== Oryza sativa B1130H05.5 Glycine-rich RNA-binding protein, putative ==

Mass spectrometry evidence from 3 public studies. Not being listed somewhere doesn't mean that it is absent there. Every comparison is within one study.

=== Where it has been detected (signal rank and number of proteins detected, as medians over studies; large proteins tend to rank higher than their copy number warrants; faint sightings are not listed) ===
* cultured cells: no. 280 of 1900 (1 study)
* leaf: no. 980 of 7700 (2 studies, 790 to 1200)
* seed: no. 1700 of 6000 (1 study)